Rattus norvegicus S100a1 Protein S100-A1

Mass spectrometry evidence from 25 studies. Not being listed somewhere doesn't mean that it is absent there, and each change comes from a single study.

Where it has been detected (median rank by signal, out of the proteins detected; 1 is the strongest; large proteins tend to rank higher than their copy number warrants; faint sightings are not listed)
* right ventricle — rank 670 of 5300 (1 study)
* PC12 cells — rank 600 of 3900 (1 study)
* left ventricle — rank 1000 of 5400 (1 study)
* cochlea — rank 650 of 2000 (1 study)
* neocortex — rank 880 of 3300 (1 study)
* right atrium — rank 1200 of 5700 (1 study)
* left atrium — rank 1400 of 5600 (1 study)
* heart — rank 1300 of 3200 (6 studies, 470 to 3200)
* submandibular gland — rank 1800 of 4700 (1 study)
* brain — rank 1700 of 3400 (4 studies, 1000 to 1900)
* cardiomyocytes — rank 1600 of 3000 (1 study)
* hippocampus — rank 2100 of 4400 (4 studies, 500 to 2800)
* cerebral cortex — rank 2100 of 3900 (1 study)
* medial amygdala — rank 2200 of 4500 (1 study)
* kidney — rank 2900 of 5100 (3 studies, 1700 to 3600)
* neurointermediate lobe of pituitary — rank 3400 of 7000 (1 study)
* cortical neurons — rank 2800 of 4700 (1 study)

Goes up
* NHE6 knockout vs wild type — hippocampus of 8.5-month-old male rats — 1.3× (n=7)

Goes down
* bile acid diet (1% w/w, 10 days) vs control diet — colonic epithelial cells isolated from male Wistar Munich rats — 2.3× (n=5)

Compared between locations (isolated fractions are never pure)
* brain vs liver — Rattus norvegicus — quantified only in brain (n=3)
* cardiac fibroblasts vs cardiomyocytes — Rattus norvegicus — quantified only in cardiomyocytes (n=3)
* right atrium vs right ventricle — heart tissue of rats — 2.4× lower (n=3)